== Dmel\CG7889 (FI07229p), Drosophila melanogaster ==

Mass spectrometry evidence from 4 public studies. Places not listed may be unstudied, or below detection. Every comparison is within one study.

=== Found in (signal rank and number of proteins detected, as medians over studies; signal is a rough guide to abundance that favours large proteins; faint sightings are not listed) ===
* testis [#2600 of 5700 (1 study)]
* S2R+ cells [#2700 of 4200 (1 study)]
* prepupa [#3800 of 6900 (1 study)]

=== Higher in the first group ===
* dissected guts of adult male Drosophila melanogaster | P. entomophila infection (6 h) vs uninfected | 2.2-fold (n=5)
* dissected guts of adult male Drosophila melanogaster | P. entomophila infection (16 h) vs uninfected | 2.3-fold (n=5)